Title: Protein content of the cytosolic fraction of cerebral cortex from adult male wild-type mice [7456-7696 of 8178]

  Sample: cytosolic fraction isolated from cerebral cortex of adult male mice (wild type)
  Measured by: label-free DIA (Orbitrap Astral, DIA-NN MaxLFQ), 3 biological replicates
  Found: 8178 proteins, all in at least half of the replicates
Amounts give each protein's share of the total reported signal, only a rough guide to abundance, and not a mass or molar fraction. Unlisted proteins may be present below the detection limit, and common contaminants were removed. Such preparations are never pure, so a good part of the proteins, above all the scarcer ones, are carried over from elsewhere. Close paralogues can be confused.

Ctdnep1 (CTD nuclear envelope phosphatase 1): 0.37 ppm, known location: endoplasmic reticulum and nucleus; Chuk (Inhibitor of nuclear factor kappa-B kinase subunit alpha): 0.37 ppm, known location: cytoplasm and nucleus; Gjb1 (Gap junction beta-1 protein): 0.37 ppm, known location: cell membrane and cell junction; Bmpr1a (Bone morphogenetic protein receptor type-1A): 0.37 ppm, known location: cell membrane and cell surface; Plpp7 (Inactive phospholipid phosphatase 7): 0.36 ppm, detected in 2 of 3, known location: nucleus and endoplasmic reticulum; Heatr5a (HEAT repeat-containing protein 5A): 0.36 ppm; Mtss1 (Protein MTSS 1): 0.36 ppm, known location: cytoplasm and cytoskeleton; Yap1 (Transcriptional coactivator YAP1): 0.36 ppm, known location: cytoplasm and nucleus; Igdcc4 (Immunoglobulin superfamily DCC subclass member 4): 0.36 ppm, known location: cell membrane; Atp13a2 (Polyamine-transporting ATPase 13A2): 0.36 ppm, known location: lysosome and late endosome membrane; Uri1 (Unconventional prefoldin RPB5 interactor): 0.36 ppm, known location: nucleus and cytoplasm; Snrnp27 (U4/U6.U5 small nuclear ribonucleoprotein 27 kDa protein): 0.36 ppm, known location: nucleus; Pxmp4 (Peroxisomal membrane protein 4): 0.36 ppm, known location: peroxisome; Prr3 (Proline-rich protein 3): 0.36 ppm, detected in 2 of 3; Syt10 (Synaptotagmin-10): 0.36 ppm, known location: cytoplasmic vesicle and secretory vesicle membrane; Zfyve16 (Zinc finger FYVE domain-containing protein 16): 0.36 ppm, known location: cytoplasm and early endosome membrane; Jkamp (JNK1/MAPK8-associated membrane protein): 0.36 ppm, known location: endoplasmic reticulum; Ints14 (Integrator complex subunit 14): 0.36 ppm, known location: nucleus; Gm45062 (Predicted gene 45062): 0.36 ppm; Arhgap17 (Rho GTPase-activating protein 17): 0.36 ppm, known location: membrane and cytoplasm; Nexn (Nexilin): 0.36 ppm, known location: cytoplasm and cytoskeleton; Atp23 (Mitochondrial inner membrane protease ATP23 homolog): 0.35 ppm, detected in 2 of 3; Alk (ALK tyrosine kinase receptor): 0.35 ppm, known location: cell membrane; Fbxw7 (F-box/WD repeat-containing protein 7): 0.35 ppm, known location: nucleus and nucleoplasm; Tnfaip3 (Tumor necrosis factor alpha-induced protein 3): 0.35 ppm, known location: cytoplasm and nucleus; Trim35 (E3 ubiquitin-protein ligase TRIM35): 0.35 ppm, known location: cytoplasm and nucleus; Naf1 (H/ACA ribonucleoprotein complex non-core subunit NAF1): 0.35 ppm, known location: cytoplasm and nucleus.
Phlda1 (Pleckstrin homology-like domain family A member 1): 0.35 ppm, detected in 2 of 3, known location: cytoplasm and cytoplasmic vesicle; Dnajc21 (DnaJ homolog subfamily C member 21): 0.35 ppm, known location: cytoplasm and nucleus; Bmal1 (Basic helix-loop-helix ARNT-like protein 1): 0.35 ppm, known location: nucleus and cytoplasm; Ybx3 (Y-box-binding protein 3): 0.35 ppm, known location: cytoplasm and nucleus; Ttc17 (Tetratricopeptide repeat protein 17): 0.35 ppm, detected in 2 of 3, known location: cytoplasm and cell membrane; Ptcd1 (Pentatricopeptide repeat-containing protein 1, mitochondrial): 0.35 ppm, known location: mitochondrion; Asah2 (Neutral ceramidase): 0.35 ppm, known location: cell membrane and membrane raft; Vwa1 (von Willebrand factor A domain-containing protein 1): 0.34 ppm, known location: secreted and extracellular space; Susd4 (Sushi domain-containing protein 4): 0.34 ppm, detected in 2 of 3, known location: membrane; Fitm2 (Acyl-coenzyme A diphosphatase FITM2): 0.34 ppm, known location: endoplasmic reticulum; Amigo2 (Amphoterin-induced protein 2): 0.34 ppm, known location: cell membrane and nucleus; Mthfsl: 0.34 ppm, detected in 2 of 3; Kdm4b (Lysine-specific demethylase 4B): 0.34 ppm, detected in 2 of 3, known location: nucleus; Bfar (Bifunctional apoptosis regulator): 0.34 ppm, known location: endoplasmic reticulum; Tpcn1 (Two pore calcium channel protein 1): 0.34 ppm, known location: lysosome and endosome membrane; Sugp1 (SURP and G-patch domain-containing protein 1): 0.34 ppm, known location: nucleus; Fzd2 (Frizzled-2): 0.34 ppm, detected in 2 of 3, known location: membrane and cell membrane; Ap5m1 (AP-5 complex subunit mu-1): 0.34 ppm, known location: cytoplasm and cytosol; Gpbp1 (Vasculin): 0.34 ppm, detected in 2 of 3, known location: nucleus; Bmp2k (BMP-2-inducible protein kinase): 0.33 ppm, known location: nucleus; Ag2 (Uncharacterized protein C11orf96 homolog): 0.33 ppm, known location: cytoplasm; Pcdhga9: 0.33 ppm; Dipk1b (Divergent protein kinase domain 1B): 0.33 ppm, known location: endoplasmic reticulum; Slc25a26 (Mitochondrial S-adenosylmethionine carrier protein): 0.33 ppm, detected in 2 of 3, known location: mitochondrion; Smarcd3 (SWI/SNF-related matrix-associated actin-dependent regulator of chromatin subfamily D member 3): 0.33 ppm, known location: nucleus; PEDS1: 0.33 ppm; Tm2d2 (TM2 domain-containing protein 2): 0.33 ppm, detected in 2 of 3, known location: membrane.
Thap12 (52 kDa repressor of the inhibitor of the protein kinase): 0.33 ppm; Mdm1 (Nuclear protein MDM1): 0.33 ppm, known location: nucleus and cytoplasm; Trim23 (E3 ubiquitin-protein ligase TRIM23): 0.33 ppm, known location: cytoplasm and endomembrane system; Rfc2 (Replication factor C subunit 2): 0.33 ppm, known location: nucleus; Rnf213 (E3 ubiquitin-protein ligase RNF213): 0.32 ppm, known location: cytoplasm and cytosol; Rpf2 (Ribosome production factor 2 homolog): 0.32 ppm, known location: nucleus and nucleolus; Mief2 (Mitochondrial dynamics protein MID49): 0.32 ppm, known location: mitochondrion; Nek3 (Serine/threonine-protein kinase Nek3): 0.32 ppm, known location: cytoplasm and cell projection; Frmpd1 (FERM and PDZ domain-containing protein 1): 0.32 ppm, known location: cytoplasm and cytosol; Taf9 (Transcription initiation factor TFIID subunit 9): 0.32 ppm, known location: nucleus; Rerg (Ras-related and estrogen-regulated growth inhibitor): 0.32 ppm, known location: cytoplasm; Shroom1 (Protein Shroom1): 0.32 ppm, known location: cytoplasm and cytoskeleton; Gnptg (N-acetylglucosamine-1-phosphotransferase subunit gamma): 0.32 ppm, detected in 2 of 3, known location: secreted and Golgi; Htr1a (5-hydroxytryptamine receptor 1A): 0.32 ppm, known location: cell membrane and cell projection; Map3k3 (Mitogen-activated protein kinase kinase kinase 3): 0.32 ppm; Lig3 (DNA ligase 3): 0.32 ppm, known location: nucleus; Prdm8 (PR domain zinc finger protein 8): 0.31 ppm, known location: nucleus; Elk1 (ETS domain-containing protein Elk-1): 0.31 ppm, detected in 2 of 3, known location: nucleus; Rbm10: 0.31 ppm; Sp3 (Transcription factor Sp3): 0.31 ppm, known location: nucleus and pml body; Pak4 (Serine/threonine-protein kinase PAK 4): 0.31 ppm, known location: cytoplasm; Trmt44 (Probable tRNA (uracil-O(2)-)-methyltransferase): 0.31 ppm, known location: cytoplasm; Rnasel (2-5A-dependent ribonuclease): 0.31 ppm, known location: cytoplasm and mitochondrion; Ssx2ip (Afadin- and alpha-actinin-binding protein): 0.31 ppm, known location: cell junction and adherens junction; Scin (Scinderin): 0.31 ppm, detected in 2 of 3, known location: cytoplasm and cytoskeleton; Bad (Bcl2-associated agonist of cell death): 0.31 ppm, known location: mitochondrion and cytoplasm; Rwdd2b (RWD domain-containing protein 2B): 0.31 ppm.
Znf428 (Zinc finger protein 428): 0.31 ppm; Raver2 (Ribonucleoprotein PTB-binding 2): 0.31 ppm, known location: nucleus and cytoplasm; Abitram (Protein Abitram): 0.31 ppm, known location: nucleus and cell projection; Fads6 (Fatty acid desaturase 6): 0.31 ppm, known location: membrane; Icoslg (ICOS ligand): 0.31 ppm, known location: cell membrane; Rbm15 (RNA-binding protein 15): 0.31 ppm, known location: nucleus and nucleoplasm; Gpam (Glycerol-3-phosphate acyltransferase 1, mitochondrial): 0.3 ppm, detected in 2 of 3, known location: mitochondrion; Rtl6 (Retrotransposon Gag-like protein 6): 0.3 ppm, detected in 2 of 3; Eml3 (Echinoderm microtubule-associated protein-like 3): 0.3 ppm, known location: cytoplasm and cytoskeleton; Wdr19 (WD repeat-containing protein 19): 0.3 ppm, known location: cell projection and cilium; Fam135a (Protein FAM135A): 0.3 ppm; Rpusd3 (Mitochondrial mRNA pseudouridine synthase Rpusd3): 0.3 ppm, detected in 2 of 3, known location: mitochondrion; Prkcq (Protein kinase C theta type): 0.3 ppm, known location: cytoplasm and cell membrane; Gmeb1 (Glucocorticoid modulatory element-binding protein 1): 0.3 ppm, detected in 2 of 3, known location: nucleus and cytoplasm; Afg2b (ATPase family gene 2 protein homolog B): 0.3 ppm, detected in 2 of 3, known location: cytoplasm and cytoskeleton; Ddx50 (ATP-dependent RNA helicase DDX50): 0.3 ppm, known location: nucleus and nucleolus; Apbb2 (Amyloid beta precursor protein binding family B member 2): 0.3 ppm, known location: endoplasmic reticulum and Golgi; Cant1 (Soluble calcium-activated nucleotidase 1): 0.3 ppm, detected in 2 of 3, known location: endoplasmic reticulum and Golgi; Pafah2 (Platelet-activating factor acetylhydrolase 2, cytoplasmic): 0.3 ppm, known location: cytoplasm and membrane; Anapc10 (Anaphase-promoting complex subunit 10): 0.3 ppm; Epb41l5 (Band 4.1-like protein 5): 0.3 ppm, known location: cytoplasm and cell junction; Tnxb: 0.29 ppm, detected in 2 of 3; Pcdhb14 (Protocadherin beta-14): 0.29 ppm, known location: cell membrane; Ints4 (Integrator complex subunit 4): 0.29 ppm, known location: nucleus and cytoplasm; Tmem231 (Transmembrane protein 231): 0.29 ppm, known location: cell projection and cilium membrane; Caly (Neuron-specific vesicular protein calcyon): 0.29 ppm, known location: cytoplasmic vesicle membrane and cell membrane; Dipk2a (Divergent protein kinase domain 2A): 0.29 ppm, known location: Golgi and cytoplasmic vesicle.
Alkbh3 (Alpha-ketoglutarate-dependent dioxygenase alkB homolog 3): 0.29 ppm, known location: nucleus and cytoplasm; Slc39a11 (Zinc transporter ZIP11): 0.29 ppm, known location: cell membrane and nucleus; Enox1 (Ecto-NOX disulfide-thiol exchanger 1): 0.29 ppm, known location: cell membrane and secreted; Vwa5b2 (von Willebrand factor A domain-containing protein 5B2): 0.29 ppm; Nol6 (Nucleolar protein 6): 0.29 ppm, known location: nucleus and nucleolus; 4933427D14Rik: 0.29 ppm; Rad21 (Double-strand-break repair protein rad21 homolog): 0.29 ppm, known location: nucleus and chromosome; Dvl2 (Segment polarity protein dishevelled homolog DVL-2): 0.29 ppm, known location: cell membrane and cytoplasm; Usp54 (Ubiquitin carboxyl-terminal hydrolase 54): 0.29 ppm; Dusp22 (Dual specificity protein phosphatase 22): 0.29 ppm, known location: cytoplasm; Ercc2 (General transcription and DNA repair factor IIH helicase subunit XPD): 0.29 ppm, known location: nucleus and cytoplasm; Phf23 (PHD finger protein 23): 0.29 ppm, detected in 2 of 3, known location: nucleus and cytoplasm; Wrap73 (WD repeat-containing protein WRAP73): 0.28 ppm, known location: cytoplasm and cytoskeleton; Notch2 (Neurogenic locus notch homolog protein 2): 0.28 ppm, detected in 2 of 3, known location: cell membrane and nucleus; Fkbp9 (Peptidyl-prolyl cis-trans isomerase FKBP9): 0.28 ppm, known location: endoplasmic reticulum; Mt3 (Metallothionein-3): 0.28 ppm; Atp11a (Phospholipid-transporting ATPase IH): 0.28 ppm, known location: cell membrane and early endosome; St6galnac5 (Alpha-N-acetylgalactosaminide alpha-2,6-sialyltransferase 5): 0.28 ppm, known location: Golgi; Virma (Protein virilizer homolog): 0.28 ppm, known location: nucleus and nucleoplasm; Cbln4 (Cerebellin-4): 0.28 ppm, known location: secreted and synapse; B4galt3 (Beta-1,4-galactosyltransferase 3): 0.28 ppm, detected in 2 of 3, known location: Golgi; Tmem25 (Transmembrane protein 25): 0.28 ppm, known location: late endosome and lysosome; Masp1 (Mannan-binding lectin serine protease 1): 0.28 ppm, known location: secreted; Znf787 (Zinc finger protein 787): 0.28 ppm, known location: nucleus; Tram1l1 (Translocating chain-associated membrane protein 1-like 1): 0.28 ppm, detected in 2 of 3, known location: endoplasmic reticulum; Tspan6 (Tetraspanin-6): 0.28 ppm, detected in 2 of 3, known location: membrane; Abcd1 (ATP-binding cassette sub-family D member 1): 0.28 ppm, known location: peroxisome and mitochondrion.
Meis2 (Homeobox protein Meis2): 0.27 ppm, known location: nucleus and cytoplasm; Rere (Arginine-glutamic acid dipeptide repeats protein): 0.27 ppm, known location: nucleus and pml body; Idua (Alpha-L-iduronidase): 0.27 ppm, known location: lysosome; Ing4 (Inhibitor of growth protein 4): 0.27 ppm, known location: nucleus; Tti2 (TELO2-interacting protein 2): 0.27 ppm; Rbks (Ribokinase): 0.27 ppm, detected in 2 of 3, known location: cytoplasm and nucleus; Crls1 (Cardiolipin synthase (CMP-forming)): 0.27 ppm, detected in 2 of 3, known location: mitochondrion; Zbtb21: 0.27 ppm; Rrp9 (U3 small nucleolar RNA-interacting protein 2): 0.27 ppm, known location: nucleus and nucleolus; Tmem8b (Transmembrane protein 8B): 0.27 ppm, known location: cell membrane and cytoplasm; Zc3h11a (Zinc finger CCCH domain-containing protein 11A): 0.27 ppm, known location: nucleus; Trip10 (Cdc42-interacting protein 4): 0.27 ppm, known location: cytoplasm and cytoskeleton; Slc30a5 (Proton-coupled zinc antiporter SLC30A5): 0.27 ppm, known location: Golgi and cytoplasmic vesicle; Lum (Lumican): 0.27 ppm, known location: secreted and extracellular space; Gpalpp1 (GPALPP motifs-containing protein 1): 0.27 ppm; Plcg2 (1-phosphatidylinositol 4,5-bisphosphate phosphodiesterase gamma-2): 0.27 ppm, known location: membrane raft; Cntnap3: 0.27 ppm; Smyd4 (Protein-lysine N-methyltransferase SMYD4): 0.27 ppm, known location: nucleus and cytoplasm; Gnl3 (Guanine nucleotide-binding protein-like 3): 0.26 ppm, known location: nucleus and nucleolus; Rbm19 (Probable RNA-binding protein 19): 0.26 ppm, known location: nucleus and nucleolus; Emc9 (ER membrane protein complex subunit 9): 0.26 ppm, known location: endoplasmic reticulum; Fbxo30 (F-box only protein 30): 0.26 ppm; Tmem168 (Transmembrane protein 168): 0.26 ppm, known location: nucleus; Itih5 (Inter-alpha-trypsin inhibitor heavy chain H5): 0.26 ppm, known location: secreted; Btbd10 (BTB/POZ domain-containing protein 10): 0.26 ppm, known location: nucleus and cytoplasm; Peg10 (Retrotransposon-derived protein PEG10): 0.26 ppm, known location: extracellular vesicle membrane and cytoplasm; Gpr151 (G-protein coupled receptor 151 protein): 0.26 ppm, detected in 2 of 3, known location: cell membrane.
Ust (Uronyl 2-sulfotransferase): 0.26 ppm, known location: Golgi; Rpia (Ribose-5-phosphate isomerase): 0.26 ppm; Bloc1s3 (Biogenesis of lysosome-related organelles complex 1 subunit 3): 0.26 ppm, known location: cytoplasm; Spire2 (Protein spire homolog 2): 0.26 ppm, known location: cytoplasm and cytoskeleton; Eif1ad (Probable RNA-binding protein EIF1AD): 0.26 ppm, known location: nucleus; Smad1 (Mothers against decapentaplegic homolog 1): 0.25 ppm, known location: cytoplasm and nucleus; Ecel1 (Endothelin-converting enzyme-like 1): 0.25 ppm, detected in 2 of 3, known location: membrane; Crp (C-reactive protein): 0.25 ppm, detected in 2 of 3, known location: secreted; Garre1: 0.25 ppm; Isoc2b (Isochorismatase domain-containing protein 2B): 0.25 ppm, detected in 2 of 3, known location: cytoplasm and nucleus; Gm19410 (Predicted gene, 19410): 0.25 ppm; Chrnb2 (Neuronal acetylcholine receptor subunit beta-2): 0.25 ppm, known location: synaptic cell membrane and cell membrane; Gtpbp8 (GTP-binding protein 8): 0.25 ppm, detected in 2 of 3; Slc41a1 (Solute carrier family 41 member 1): 0.25 ppm, known location: cell membrane and basolateral cell membrane; Znf830 (Zinc finger protein 830): 0.25 ppm, known location: nucleus and chromosome; Prr5 (Proline-rich protein 5): 0.25 ppm, detected in 2 of 3; Il16 (Pro-interleukin-16): 0.25 ppm, known location: secreted and cytoplasm; Kif13a (Kinesin-like protein KIF13A): 0.25 ppm, known location: Golgi and cytoplasm; Atp7a (Copper-transporting ATPase 1): 0.25 ppm, known location: Golgi and cell membrane; Chpt1 (Cholinephosphotransferase 1): 0.25 ppm, known location: Golgi; Ssh1 (Protein phosphatase Slingshot homolog 1): 0.25 ppm, known location: cytoplasm and cytoskeleton; Cda (Cytidine deaminase): 0.25 ppm; Inka2 (PAK4-inhibitor INKA2): 0.25 ppm, known location: nucleus; Tspan5 (Tetraspanin-5): 0.25 ppm, detected in 2 of 3, known location: cell membrane; Tbp (TATA-box-binding protein): 0.25 ppm, known location: nucleus; Rexo4 (RNA exonuclease 4): 0.25 ppm, known location: nucleus and nucleolus; Atp13a3 (Polyamine-transporting ATPase 13A3): 0.25 ppm, detected in 2 of 3, known location: recycling endosome membrane and early endosome membrane.
Cep120 (Centrosomal protein of 120 kDa): 0.25 ppm, known location: cytoplasm and cytoskeleton; St3gal1 (CMP-N-acetylneuraminate-beta-galactosamide-alpha-2,3-sialyltransferase 1): 0.24 ppm, detected in 2 of 3, known location: Golgi and secreted; Fhl3 (Four and a half LIM domains protein 3): 0.24 ppm, known location: nucleus and cytoplasm; Ca5b (Carbonic anhydrase 5B, mitochondrial): 0.24 ppm, detected in 2 of 3, known location: mitochondrion; Dido1 (Death-inducer obliterator 1): 0.24 ppm, detected in 2 of 3, known location: cytoplasm and nucleus; Gbp3 (Guanylate-binding protein 3): 0.24 ppm, known location: cytoplasm and perinuclear region; Dus2 (tRNA-dihydrouridine(20) synthase [NAD(P)+]-like): 0.24 ppm, known location: cytoplasm and endoplasmic reticulum; Mettl21A (Protein N-lysine methyltransferase METTL21A): 0.24 ppm, known location: cytoplasm; Son (Protein SON): 0.24 ppm, known location: nucleus; Pex12 (Peroxisome assembly protein 12): 0.24 ppm, known location: peroxisome; Chpf (Chondroitin sulfate synthase 2): 0.24 ppm, known location: Golgi and cytoplasm; Gtpbp10 (GTP-binding protein 10): 0.24 ppm, detected in 2 of 3, known location: nucleus and nucleolus; Ppp1r18 (Phostensin): 0.24 ppm, known location: cytoplasm and cytoskeleton; Blnk (B-cell linker protein): 0.24 ppm, known location: cytoplasm and cell membrane; Calhm2 (Calcium homeostasis modulator protein 2): 0.24 ppm, known location: cell membrane; Usb1 (U6 snRNA phosphodiesterase 1): 0.24 ppm, known location: nucleus; Bcl2 (Apoptosis regulator Bcl-2): 0.24 ppm, known location: mitochondrion and nucleus; Oprm1 (Mu-type opioid receptor): 0.24 ppm, detected in 2 of 3, known location: cell membrane and cell projection; Ccnl2 (Cyclin-L2): 0.23 ppm, known location: nucleus and nucleoplasm; Cdh22 (Cadherin-22): 0.23 ppm, detected in 2 of 3, known location: cell membrane; Axin1 (Axin-1): 0.23 ppm, known location: cytoplasm and nucleus; Rfx1 (MHC class II regulatory factor RFX1): 0.23 ppm, known location: nucleus; Ric3 (Protein RIC-3): 0.23 ppm, detected in 2 of 3, known location: endoplasmic reticulum; Ep400 (E1A-binding protein p400): 0.23 ppm, detected in 2 of 3, known location: nucleus; H2-D1: 0.23 ppm; Mmachc (Cyanocobalamin reductase / alkylcobalamin dealkylase): 0.23 ppm, known location: cytoplasm and cytosol; Usp40 (Ubiquitin carboxyl-terminal hydrolase 40): 0.23 ppm, detected in 2 of 3.
Reep6 (Receptor expression-enhancing protein 6): 0.23 ppm, known location: endoplasmic reticulum and cytoplasmic vesicle; Pnpla2 (Patatin-like phospholipase domain-containing protein 2): 0.23 ppm, known location: lipid droplet and cell membrane; Ankrd34c (Ankyrin repeat domain-containing protein 34C): 0.23 ppm; Ces1b: 0.23 ppm, detected in 2 of 3; Slc7a6 (Y+L amino acid transporter 2): 0.23 ppm, known location: cell membrane; Nmnat1 (Nicotinamide/nicotinic acid mononucleotide adenylyltransferase 1): 0.23 ppm, known location: nucleus and cytoplasm; Foxo1 (Forkhead box protein O1): 0.23 ppm, detected in 2 of 3, known location: cytoplasm and nucleus; Nr2c2 (Nuclear receptor subfamily 2 group C member 2): 0.23 ppm, known location: nucleus; Trim12c: 0.23 ppm; Fcgr2 (Low affinity immunoglobulin gamma Fc region receptor II): 0.23 ppm, known location: cell membrane and cytoplasm; Abtb2 (Ankyrin repeat and BTB/POZ domain-containing protein 2): 0.22 ppm; Ttbk2 (Tau-tubulin kinase 2): 0.22 ppm, known location: cell projection and cilium; Mbnl1 (Muscleblind-like protein 1): 0.22 ppm, known location: nucleus and cytoplasm; Ppwd1 (Peptidylprolyl isomerase domain and WD repeat-containing protein 1): 0.22 ppm, known location: nucleus; Alg3 (Dol-P-Man:Man(5)GlcNAc(2)-PP-Dol alpha-1,3-mannosyltransferase): 0.22 ppm, known location: endoplasmic reticulum; Tbc1d8 (TBC1 domain family member 8): 0.22 ppm; Flnc (Filamin-C): 0.22 ppm, known location: cytoplasm and membrane; Cd14 (Monocyte differentiation antigen CD14): 0.22 ppm, known location: cell membrane and secreted; Mgat3 (Beta-1,4-mannosyl-glycoprotein 4-beta-N-acetylglucosaminyltransferase): 0.22 ppm, known location: Golgi; Rpgrip1l (Protein fantom): 0.22 ppm, known location: cytoplasm and cytoskeleton; Msh3 (DNA mismatch repair protein Msh3): 0.22 ppm; Ccnk (Cyclin-K): 0.22 ppm, known location: nucleus; Vash1 (Tubulinyl-Tyr carboxypeptidase 1): 0.22 ppm, detected in 2 of 3, known location: cytoplasm and secreted; Mfsd3 (Major facilitator superfamily domain-containing protein 3): 0.22 ppm, known location: membrane; Steep1 (STING ER exit protein): 0.22 ppm, known location: cytoplasm and endoplasmic reticulum.